Homo sapiens CHAC1 (Glutathione-specific gamma-glutamylcyclotransferase 1)

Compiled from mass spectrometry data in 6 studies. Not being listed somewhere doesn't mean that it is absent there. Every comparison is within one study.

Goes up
* human HEK293T cells; MG132 vs DMSO in complete medium: quantified only in MG132 complete (n=4)
* human Huh7 hepatoma cells; 10 mM FAC vs untreated: 1.6x (n=4)
* human Huh7 hepatoma cells; 10 mM FAC with copper vs untreated: 2x (n=4)
* human IMR90 lung fibroblasts; 8 uM Bortezomib (4 h) vs untreated, proliferative cells: quantified only in Prolif. + Bortezomib (n=4)

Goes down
* human MEG-01 megakaryoblastic cells; wild-type FLI1 overexpression vs empty vector: 1.6x (n=4)
* human PSN1 pancreatic cancer cells; JNJ-64619178 plus indisulam (96 h) vs DMSO: 3.4x (n=8)

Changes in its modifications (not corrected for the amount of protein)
* K109 ubiquitylation (diGly remnant) (A0A0C4DGX1): human HAP1 cells; azacytidine (4 h) vs cytidine (4 h): 5.3x higher (n=3)
* K109 ubiquitylation (diGly remnant) (A0A0C4DGX1): human HAP1 cells; GCN2 knockout vs AAVS1 control, both treated with azacytidine (4 h): 13x lower (n=3)